PKM – Pyruvate kinase, Ictidomys tridecemlineatus [I3MB56]

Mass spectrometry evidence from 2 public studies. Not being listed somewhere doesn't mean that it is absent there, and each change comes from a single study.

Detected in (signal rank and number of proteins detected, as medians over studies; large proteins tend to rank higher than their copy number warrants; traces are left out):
skeletal muscle fibers | rank 32 of 2600 (1 study)

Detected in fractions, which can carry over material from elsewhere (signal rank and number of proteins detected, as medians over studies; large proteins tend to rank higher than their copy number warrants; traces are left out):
quadriceps muscle, organelle-enriched fraction | rank 10 of 78 (1 study)
heart, organelle-enriched fraction | rank 24 of 110 (1 study)